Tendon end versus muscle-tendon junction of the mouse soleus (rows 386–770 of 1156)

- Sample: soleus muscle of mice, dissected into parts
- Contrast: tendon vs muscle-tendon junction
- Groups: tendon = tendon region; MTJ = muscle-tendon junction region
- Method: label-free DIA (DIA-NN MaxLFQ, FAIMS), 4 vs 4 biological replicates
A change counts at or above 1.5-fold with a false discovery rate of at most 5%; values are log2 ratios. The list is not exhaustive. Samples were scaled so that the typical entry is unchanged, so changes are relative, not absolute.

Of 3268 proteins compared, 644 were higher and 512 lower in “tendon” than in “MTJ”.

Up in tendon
- Nras	+2.3, 2/2 agree, q=0.03
- F10	+2.3, 2/2 agree, q=0.04
- Pcolce	+2.3, 4/4 agree, q=0.005
- Serpinc1	+2.3, 4/4 agree, q=0.003
- Thbs4	+2.3, 4/4 agree, q=0.005
- Cfi	+2.2, 3/3 agree, q=0.02
- Klkb1	+2.2, 4/4 agree, q=0.01
- Ptbp1	+2.2, 4/4 agree, q=0.004
- Ptbp3	+2.2, 3/3 agree, q=0.01
- Gnai2	+2.2, 4/4 agree, q=0.007
- Blvrb	+2.2, 4/4 agree, q=0.008
- Rai14	+2.2, 3/3 agree, q=0.01
- Prelp	+2.2, 4/4 agree, q=0.003
- Enpp1	+2.2, 4/4 agree, q=0.01
- Entpd5	+2.2, 2/2 agree, q=0.04
- Daam2	+2.2, 2/2 agree, q=0.04
- Olfml3	+2.2, 4/4 agree, q=0.007
- Atp1b3	+2.2, 4/4 agree, q=0.003
- Tgfbr3	+2.2, 3/3 agree, q=0.02
- Snx4	+2.2, 3/3 agree, q=0.01
- Zeb2	+2.2, 2/2 agree, q=0.04
- Ace	+2.2, 3/3 agree, q=0.04
- Apoa4	+2.2, 4/4 agree, q=0.007
- Serpinf2	+2.2, 4/4 agree, q=0.007
- Atp6v0d1	+2.2, 2/2 agree, q=0.04
- Dcn	+2.2, 4/4 agree, q=0.005
- Spcs2	+2.2, 2/2 agree, q=0.02
- Lcp1	+2.2, 4/4 agree, q=0.01
- Pzp	+2.1, 4/4 agree, q=0.004
- Gsn	+2.1, 4/4 agree, q=0.005
- P01864 – Ig gamma-2A chain C region secreted form	+2.1, 4/4 agree, q=0.005
- Tapbp	+2.1, 3/3 agree, q=0.01
- Mug1	+2.1, 4/4 agree, q=0.005
- Cnp	+2.1, 4/4 agree, q=0.005
- Pdia5	+2.1, 4/4 agree, q=0.006
- Arf6	+2.1, 3/3 agree, q=0.01
- Cygb	+2.1, 4/4 agree, q=0.02
- Mme	+2.1, 4/4 agree, q=0.02
- H6pd	+2.1, 3/3 agree, q=0.01
- Ssr4	+2.1, 4/4 agree, q=0.007
- Ptma	+2.1, 4/4 agree, q=0.005
- Cd200	+2.1, 4/4 agree, q=0.01
- Igfbp7	+2.1, 3/3 agree, q=0.02
- Hsd17b11	+2.1, 4/4 agree, q=0.007
- Serpina1b	+2.1, 4/4 agree, q=0.005
- Niban2	+2.1, 3/3 agree, q=0.01
- Kdsr	+2.1, 2/2 agree, q=0.03
- Osmr	+2.1, 2/2 agree, q=0.05
- Cilp2	+2.1, 4/4 agree, q=0.009
- Stom	+2.1, 4/4 agree, q=0.006
- Itih1	+2.1, 4/4 agree, q=0.005
- Cma1	+2.1, 4/4 agree, q=0.008
- Itgb5	+2.1, 4/4 agree, q=0.009
- Ctcf	+2.1, 2/2 agree, q=0.04
- Ifi204	+2.0, 4/4 agree, q=0.007
- Nckap1	+2.0, 3/3 agree, q=0.01
- Uck1	+2.0, 2/2 agree, q=0.03
- Manf	+2.0, 4/4 agree, q=0.005
- P3h1	+2.0, 2/2 agree, q=0.03
- Ssc5d	+2.0, 3/3 agree, q=0.03
- Serpina1a/Serpina1c	+2.0, 4/4 agree, q=0.01
- Colec12	+2.0, 2/2 agree, q=0.04
- Gusb	+2.0, 3/3 agree, q=0.02
- Atp2b4	+2.0, 3/3 agree, q=0.01
- Ca2	+2.0, 4/4 agree, q=0.01
- Plpp1	+2.0, 4/4 agree, q=0.006
- Add1	+2.0, 4/4 agree, q=0.02
- Aldh1l1	+2.0, 4/4 agree, q=0.005
- Man2b1	+2.0, 2/2 agree, q=0.05
- Glipr2	+2.0, 4/4 agree, q=0.008
- Emilin2	+2.0, 4/4 agree, q=0.008
- Esyt1	+2.0, 4/4 agree, q=0.007
- Prrx1	+2.0, 2/2 agree, q=0.04
- Plg	+2.0, 4/4 agree, q=0.006
- Rap2a	+2.0, 4/4 agree, q=0.01
- Rap2b	+2.0, 4/4 agree, q=0.005
- H2-D1	+2.0, 4/4 agree, q=0.008
- Rab8b	+2.0, 4/4 agree, q=0.01
- Dbn1	+2.0, 4/4 agree, q=0.006
- Vim	+2.0, 4/4 agree, q=0.005
- Fbln1	+2.0, 4/4 agree, q=0.01
- Cpn2	+2.0, 3/3 agree, q=0.01
- Pnp	+2.0, 4/4 agree, q=0.006
- Dmtn	+2.0, 3/3 agree, q=0.02
- C4b	+2.0, 4/4 agree, q=0.008
- Steap3	+1.9, 4/4 agree, q=0.02
- Gm2a	+1.9, 4/4 agree, q=0.007
- Hras	+1.9, 4/4 agree, q=0.02
- Cask	+1.9, 3/3 agree, q=0.02
- Pi16	+1.9, 2/2 agree, q=0.05
- Cltc	+1.9, 4/4 agree, q=0.004
- Vwf	+1.9, 4/4 agree, q=0.01
- Dhx15	+1.9, 2/2 agree, q=0.03
- Arf3/Arf1	+1.9, 4/4 agree, q=0.02
- Fgb	+1.9, 4/4 agree, q=0.01
- Tnc	+1.9, 4/4 agree, q=0.005
- Lipe	+1.9, 4/4 agree, q=0.007
- Me1	+1.9, 4/4 agree, q=0.006
- Rad21	+1.9, 3/3 agree, q=0.03
- Ca1	+1.9, 4/4 agree, q=0.005
- Il1rap	+1.9, 4/4 agree, q=0.006
- Plcd1	+1.9, 4/4 agree, q=0.009
- Hsd17b12	+1.9, 3/3 agree, q=0.01
- Prg4	+1.9, 4/4 agree, q=0.02
- Cavin3	+1.9, 4/4 agree, q=0.005
- Pon2	+1.9, 4/4 agree, q=0.01
- Cyb5a	+1.9, 4/4 agree, q=0.02
- Itgam	+1.9, 4/4 agree, q=0.009
- Lrrc59	+1.9, 4/4 agree, q=0.008
- Hdac1	+1.9, 4/4 agree, q=0.008
- Aspn	+1.9, 4/4 agree, q=0.007
- Rab5b	+1.9, 3/3 agree, q=0.03
- Dpp4	+1.9, 4/4 agree, q=0.005
- H2-K1	+1.9, 4/4 agree, q=0.03
- Fmo1	+1.9, 4/4 agree, q=0.01
- Emb	+1.9, 4/4 agree, q=0.01
- Cpa3	+1.9, 4/4 agree, q=0.01
- Prkcd	+1.9, 4/4 agree, q=0.01
- Mlec	+1.9, 4/4 agree, q=0.009
- Abhd5	+1.9, 3/3 agree, q=0.01
- Ggt5	+1.9, 2/2 agree, q=0.04
- Tm9sf2	+1.9, 2/2 agree, q=0.04
- S100a6	+1.8, 3/3 agree, q=0.02
- Eef1a1	+1.8, 4/4 agree, q=0.005
- Pdcd10	+1.8, 4/4 agree, q=0.02
- Adnp	+1.8, 2/2 agree, q=0.05
- Gsdmd	+1.8, 2/2 agree, q=0.05
- Mup1	+1.8, 4/4 agree, q=0.008
- M6pr	+1.8, 4/4 agree, q=0.007
- Stat1	+1.8, 4/4 agree, q=0.01
- Poglut3	+1.8, 2/2 agree, q=0.03
- Ak2	+1.8, 4/4 agree, q=0.01
- Pls3	+1.8, 4/4 agree, q=0.007
- Pgrmc1	+1.8, 4/4 agree, q=0.005
- Maoa	+1.8, 4/4 agree, q=0.03
- Ctsa	+1.8, 4/4 agree, q=0.02
- Pdcd6	+1.8, 4/4 agree, q=0.01
- Psmb5	+1.8, 4/4 agree, q=0.02
- Acot13	+1.8, 4/4 agree, q=0.01
- Iqgap1	+1.8, 4/4 agree, q=0.005
- Ccar2	+1.8, 4/4 agree, q=0.02
- Ptpra	+1.8, 3/3 agree, q=0.02
- Ttr	+1.8, 4/4 agree, q=0.005
- Slc25a24	+1.8, 4/4 agree, q=0.02
- Tmed4	+1.7, 4/4 agree, q=0.02
- Glg1	+1.7, 4/4 agree, q=0.007
- Gpx7	+1.7, 4/4 agree, q=0.02
- Hrg	+1.7, 4/4 agree, q=0.01
- Tuba1b/Tuba1a/Tuba1c	+1.7, 4/4 agree, q=0.006
- Cdkn2aip	+1.7, 3/3 agree, q=0.03
- Myo1d	+1.7, 4/4 agree, q=0.006
- P01878 – Ig alpha chain C region	+1.7, 2/2 agree, q=0.04
- Col6a1	+1.7, 4/4 agree, q=0.009
- Plod1	+1.7, 4/4 agree, q=0.009
- Q6PIU9 – Uncharacterized protein FLJ45252 homolog	+1.7, 4/4 agree, q=0.02
- Gpd2	+1.7, 4/4 agree, q=0.01
- Ano6	+1.7, 3/3 agree, q=0.04
- Prkcsh	+1.7, 4/4 agree, q=0.007
- Fndc3b	+1.7, 3/3 agree, q=0.02
- Fkbp10	+1.7, 4/4 agree, q=0.009
- Flna	+1.7, 4/4 agree, q=0.005
- Lum	+1.7, 4/4 agree, q=0.007
- Ckb	+1.7, 4/4 agree, q=0.007
- Cap1	+1.7, 4/4 agree, q=0.007
- Plbd2	+1.7, 4/4 agree, q=0.01
- Gorasp2	+1.7, 4/4 agree, q=0.01
- Fmo2	+1.7, 4/4 agree, q=0.02
- Rab35	+1.7, 4/4 agree, q=0.009
- Tkt	+1.7, 4/4 agree, q=0.01
- Rragc	+1.7, 3/3 agree, q=0.02
- Mcam	+1.7, 4/4 agree, q=0.02
- Itgav	+1.7, 4/4 agree, q=0.009
- Rab14	+1.7, 4/4 agree, q=0.02
- Acsl6	+1.7, 4/4 agree, q=0.01
- Stx4	+1.7, 4/4 agree, q=0.01
- Gda	+1.7, 4/4 agree, q=0.02
- Alb	+1.7, 4/4 agree, q=0.008
- Sod3	+1.7, 4/4 agree, q=0.008
- Septin8	+1.7, 4/4 agree, q=0.007
- Stxbp1	+1.6, 4/4 agree, q=0.01
- Anxa1	+1.6, 4/4 agree, q=0.008
- Itgb4	+1.6, 4/4 agree, q=0.01
- Tf	+1.6, 4/4 agree, q=0.007
- S100b	+1.6, 3/3 agree, q=0.03
- Gnas	+1.6, 4/4 agree, q=0.009
- Rhog	+1.6, 4/4 agree, q=0.008
- Colgalt1	+1.6, 4/4 agree, q=0.03
- Alpl	+1.6, 4/4 agree, q=0.007
- Ctsz	+1.6, 4/4 agree, q=0.009
- Skic8	+1.6, 4/4 agree, q=0.03
- Ap2a2	+1.6, 4/4 agree, q=0.007
- Ogn	+1.6, 4/4 agree, q=0.01

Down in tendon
- Taco1	-1.8, 4/4 agree, q=0.02
- Mypn	-1.8, 3/3 agree, q=0.01
- Pdlim3	-1.8, 4/4 agree, q=0.03
- Rad23a	-1.8, 4/4 agree, q=0.02
- Mrpl49	-1.8, 4/4 agree, q=0.01
- Thtpa	-1.7, 3/3 agree, q=0.01
- Tacc2	-1.7, 4/4 agree, q=0.007
- Jph2	-1.7, 4/4 agree, q=0.03
- Rtn4ip1	-1.7, 4/4 agree, q=0.01
- Tnnc2	-1.7, 4/4 agree, q=0.01
- Mb	-1.7, 4/4 agree, q=0.01
- Jsrp1	-1.7, 4/4 agree, q=0.02
- Dusp29	-1.7, 3/3 agree, q=0.01
- Klc2	-1.7, 4/4 agree, q=0.01
- Clip1	-1.7, 4/4 agree, q=0.007
- Mrpl11	-1.7, 3/3 agree, q=0.03
- Cobl	-1.7, 4/4 agree, q=0.03
- Myot	-1.7, 4/4 agree, q=0.05
- Parl	-1.7, 3/3 agree, q=0.04
- Ndufb3	-1.7, 4/4 agree, q=0.03
- Nqo1	-1.7, 4/4 agree, q=0.01
- Ecsit	-1.7, 2/2 agree, q=0.05
- Mavs	-1.7, 4/4 agree, q=0.03
- Denr	-1.7, 3/3 agree, q=0.04
- Cap2	-1.7, 4/4 agree, q=0.02
- Myl1	-1.7, 4/4 agree, q=0.01
- Spryd4	-1.7, 4/4 agree, q=0.04
- Abcf2	-1.7, 4/4 agree, q=0.01
- Casq2	-1.7, 4/4 agree, q=0.02
- Ugp2	-1.7, 4/4 agree, q=0.01
- Pafah1b1	-1.6, 4/4 agree, q=0.03
- Ybx3	-1.6, 4/4 agree, q=0.01
- Pfdn1	-1.6, 4/4 agree, q=0.04
- Sbk2	-1.6, 3/3 agree, q=0.01
- Rpl23a	-1.6, 4/4 agree, q=0.009
- Mapre3	-1.6, 4/4 agree, q=0.02
- Adprhl1	-1.6, 3/3 agree, q=0.02
- Ndufs4	-1.6, 4/4 agree, q=0.01
- Cycs	-1.6, 4/4 agree, q=0.03
- Ptgr2	-1.6, 4/4 agree, q=0.03
- Ndufa8	-1.6, 4/4 agree, q=0.02
- Cab39	-1.6, 4/4 agree, q=0.02
- Sars1	-1.6, 4/4 agree, q=0.02
- Apool	-1.6, 4/4 agree, q=0.006
- Cacna1s	-1.6, 3/3 agree, q=0.02
- Impa2	-1.6, 2/2 agree, q=0.04
- Phpt1	-1.6, 4/4 agree, q=0.01
- Myh6	-1.6, 4/4 agree, q=0.009
- Ptpn11	-1.6, 4/4 agree, q=0.03
- Myl3	-1.6, 4/4 agree, q=0.02
- Golga4	-1.6, 3/3 agree, q=0.03
- Uchl1	-1.6, 4/4 agree, q=0.01
- Txlnb	-1.6, 3/3 agree, q=0.02
- Lyrm4	-1.6, 4/4 agree, q=0.01
- Gart	-1.6, 4/4 agree, q=0.01
- Sucla2	-1.6, 4/4 agree, q=0.01
- Rnf123	-1.6, 3/3 agree, q=0.03
- Fbxo40	-1.6, 3/3 agree, q=0.02
- Hspb2	-1.6, 4/4 agree, q=0.03
- Aldoa	-1.6, 4/4 agree, q=0.03
- Tpt1	-1.5, 4/4 agree, q=0.03
- Ndufb11	-1.5, 4/4 agree, q=0.008
- Yars2	-1.5, 4/4 agree, q=0.009
- Slc25a4	-1.5, 4/4 agree, q=0.03
- Myo18a	-1.5, 4/4 agree, q=0.01
- Mcts1	-1.5, 4/4 agree, q=0.02
- Obscn	-1.5, 4/4 agree, q=0.04
- Smyd1	-1.5, 4/4 agree, q=0.05
- Capn3	-1.5, 3/3 agree, q=0.04
- Pdha1	-1.5, 4/4 agree, q=0.01
- Mrpl44	-1.5, 4/4 agree, q=0.03
- Pgk1	-1.5, 4/4 agree, q=0.02
- Sarnp	-1.5, 4/4 agree, q=0.01
- Mrps31	-1.5, 4/4 agree, q=0.009
- Myom1	-1.5, 4/4 agree, q=0.02
- Gfm2	-1.5, 3/3 agree, q=0.04
- Micos13	-1.5, 4/4 agree, q=0.01
- Sirt5	-1.5, 4/4 agree, q=0.02
- Ndufc2	-1.5, 4/4 agree, q=0.02
- Ptrhd1	-1.5, 3/3 agree, q=0.02
- Skt	-1.5, 3/3 agree, q=0.03
- Tnnt1	-1.5, 4/4 agree, q=0.03
- Lactb2	-1.5, 4/4 agree, q=0.02
- Fabp3	-1.5, 4/4 agree, q=0.03
- Mrpl40	-1.5, 3/3 agree, q=0.04
- Oxsr1	-1.4, 4/4 agree, q=0.01
- Ssbp1	-1.4, 4/4 agree, q=0.04
- Klhl41	-1.4, 4/4 agree, q=0.03
- Atp5pf	-1.4, 4/4 agree, q=0.02
- Cutc	-1.4, 4/4 agree, q=0.02
- Adss1	-1.4, 4/4 agree, q=0.05
- Ube2v1	-1.4, 4/4 agree, q=0.02
- Rpl38	-1.4, 4/4 agree, q=0.01
- Cox4i1	-1.4, 4/4 agree, q=0.01
- Timm9	-1.4, 4/4 agree, q=0.009
- Ccdc25	-1.4, 4/4 agree, q=0.01
- Uqcrc2	-1.4, 4/4 agree, q=0.01
- Dmd	-1.4, 4/4 agree, q=0.03
- Dhrs7c	-1.4, 4/4 agree, q=0.04
- Fam136a	-1.4, 4/4 agree, q=0.01
- Clic5	-1.4, 3/3 agree, q=0.04
- Hnrnpdl	-1.4, 4/4 agree, q=0.02
- Acacb	-1.4, 4/4 agree, q=0.01
- Atp4a	-1.4, 4/4 agree, q=0.04
- Serbp1	-1.4, 4/4 agree, q=0.02
- Mix23	-1.4, 4/4 agree, q=0.01
- Synpo	-1.4, 4/4 agree, q=0.02
- Lias	-1.4, 4/4 agree, q=0.02
- Tmod1	-1.4, 4/4 agree, q=0.01
- Dnaja4	-1.4, 4/4 agree, q=0.02
- Padi2	-1.4, 4/4 agree, q=0.01
- Mrps22	-1.4, 4/4 agree, q=0.01
- Hadhb	-1.4, 4/4 agree, q=0.01
- Coa7	-1.4, 4/4 agree, q=0.01
- Ranbp1	-1.4, 4/4 agree, q=0.03
- Etfdh	-1.4, 4/4 agree, q=0.01
- Ampd3	-1.4, 4/4 agree, q=0.01
- Usp47	-1.4, 4/4 agree, q=0.01
- Clpb	-1.4, 4/4 agree, q=0.01
- Akap1	-1.4, 4/4 agree, q=0.03
- Mylk2	-1.4, 4/4 agree, q=0.01
- Nipsnap2	-1.4, 4/4 agree, q=0.03
- Park7	-1.4, 4/4 agree, q=0.01
- Limch1	-1.4, 4/4 agree, q=0.02
- Etfa	-1.4, 4/4 agree, q=0.01
- Atp5f1c	-1.4, 4/4 agree, q=0.02
- Pdcd5	-1.4, 4/4 agree, q=0.01
- Pdk2	-1.4, 4/4 agree, q=0.03
- Acadl	-1.4, 4/4 agree, q=0.01
- Tigar	-1.4, 3/3 agree, q=0.04
- Ndufb7	-1.4, 4/4 agree, q=0.01
- Vdac1	-1.4, 4/4 agree, q=0.01
- Myh8	-1.4, 4/4 agree, q=0.009
- Ppm1a	-1.4, 4/4 agree, q=0.02
- Ndufa12	-1.4, 4/4 agree, q=0.03
- Dap3	-1.4, 4/4 agree, q=0.01
- Mapk12	-1.4, 4/4 agree, q=0.01
- Idh3a	-1.3, 4/4 agree, q=0.01
- Dlat	-1.3, 4/4 agree, q=0.01
- Uqcrq	-1.3, 4/4 agree, q=0.03
- Synj2bp	-1.3, 4/4 agree, q=0.02
- Pam16	-1.3, 4/4 agree, q=0.01
- Crat	-1.3, 4/4 agree, q=0.02
- Synpo2l	-1.3, 4/4 agree, q=0.01
- Ppp1r12b	-1.3, 4/4 agree, q=0.01
- Echs1	-1.3, 4/4 agree, q=0.01
- Pacsin3	-1.3, 4/4 agree, q=0.02
- Prkab2	-1.3, 4/4 agree, q=0.02
- Dnajc19	-1.3, 4/4 agree, q=0.01
- Abcb7	-1.3, 4/4 agree, q=0.05
- Atp5po	-1.3, 4/4 agree, q=0.03
- As3mt	-1.3, 4/4 agree, q=0.04
- Prr33	-1.3, 3/3 agree, q=0.02
- Myh2	-1.3, 4/4 agree, q=0.04
- Igbp1	-1.3, 4/4 agree, q=0.02
- Pdhb	-1.3, 4/4 agree, q=0.01
- Dnajc7	-1.3, 3/3 agree, q=0.03
- Akr1b7	-1.3, 4/4 agree, q=0.02
- Bola2	-1.3, 4/4 agree, q=0.04
- Ppm1b	-1.3, 4/4 agree, q=0.02
- Dlst	-1.3, 4/4 agree, q=0.01
- Perm1	-1.3, 3/3 agree, q=0.03
- Ptpn3	-1.3, 3/3 agree, q=0.05
- Map2k3	-1.3, 4/4 agree, q=0.03
- Btf3l4	-1.3, 4/4 agree, q=0.01
- Pbxip1	-1.3, 4/4 agree, q=0.03
- Myl4	-1.3, 4/4 agree, q=0.02
- Gcn1	-1.3, 4/4 agree, q=0.03
- Tnni1	-1.3, 4/4 agree, q=0.01
- Tapt1	-1.3, 4/4 agree, q=0.02
- Kpna3	-1.3, 4/4 agree, q=0.01
- Fxr1	-1.3, 4/4 agree, q=0.01
- Cryz	-1.3, 4/4 agree, q=0.02
- Hadha	-1.2, 4/4 agree, q=0.02
- Pdap1	-1.2, 4/4 agree, q=0.02
- Cirbp	-1.2, 4/4 agree, q=0.03
- Ech1	-1.2, 4/4 agree, q=0.01
- Oxct1	-1.2, 4/4 agree, q=0.03
- Dhodh	-1.2, 4/4 agree, q=0.01
- Mrps10	-1.2, 4/4 agree, q=0.02
- RtcA	-1.2, 4/4 agree, q=0.02
- Ttc1	-1.2, 4/4 agree, q=0.02
- Svil	-1.2, 4/4 agree, q=0.02
- Naa10	-1.2, 4/4 agree, q=0.04
- Ldhb	-1.2, 4/4 agree, q=0.04
- Wars1	-1.2, 4/4 agree, q=0.01
- Plin3	-1.2, 4/4 agree, q=0.02
- Lrrc2	-1.2, 3/3 agree, q=0.04
- Nmt1	-1.2, 4/4 agree, q=0.03
- Mrpl24	-1.2, 3/3 agree, q=0.04
- Fh	-1.2, 4/4 agree, q=0.02
- Cuta	-1.2, 4/4 agree, q=0.03
- Map1lc3a	-1.2, 4/4 agree, q=0.01